== Proteins captured by a clickable xanthocillin probe in live Escherichia coli K-12 ==

Xanthocillin X is an isonitrile antibiotic proposed to act by sequestering heme and so disturbing heme biosynthesis. Live E. coli K-12 cells were treated with a clickable xanthocillin probe (XP) or with solvent only. Labelled proteins were coupled to biotin azide and enriched on avidin beads for label-free quantification.

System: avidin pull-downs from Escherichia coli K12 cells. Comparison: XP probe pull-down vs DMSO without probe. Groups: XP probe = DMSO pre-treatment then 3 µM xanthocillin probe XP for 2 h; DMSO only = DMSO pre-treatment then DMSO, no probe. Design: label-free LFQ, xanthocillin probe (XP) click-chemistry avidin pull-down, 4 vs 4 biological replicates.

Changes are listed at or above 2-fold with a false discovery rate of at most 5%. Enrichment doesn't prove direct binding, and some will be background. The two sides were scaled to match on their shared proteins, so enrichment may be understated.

Of 1039 proteins tested, 27 were enriched.

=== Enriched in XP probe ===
* nrfA | 57×, q=3e-09
* ycjY | 31×, q=1e-07
* katG | 6.8×, q=7e-10
* yqjI | 5.8×, q=0.0001
* ccp | 4.4×, q=0.0009
* osmY | 4.2×, q=3e-07
* dps | 3.4×, q=0.0008
* cysG | 3.4×, q=7e-06
* rbsB | 3.4×, q=1e-07
* hybA | 3.4×, q=3e-05
* ykgF | 3.2×, q=5e-07
* fabH | 2.9×, q=2e-07
* ppiC | 2.7×, q=0.0006
* oppD | 2.5×, q=1e-05
* skp | 2.4×, q=0.02
* fadA | 2.4×, q=1e-05
* flu | 2.2×, q=0.0006
* rpsF | 2.2×, q=0.0006
* lipA | 2.2×, q=9e-06
* lpp | 2.2×, q=0.006
* mscK | 2.1×, q=0.0001
* aldB | 2.1×, q=8e-06

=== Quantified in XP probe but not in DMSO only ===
* ygaP | 4/4 replicates
* spy | 4/4 replicates
* glcF | 4/4 replicates
* yffS | 4/4 replicates
* ubiK | 4/4 replicates

The strongest hit is the pentaheme nitrite reductase cytochrome c-552 (NrfA), and the heme proteins cytochrome c peroxidase Ccp and catalase-peroxidase KatG are also enriched. Siroheme synthase CysG, which makes a related tetrapyrrole cofactor, is also enriched. This fits a probe that binds heme or tetrapyrroles rather than a single protein target.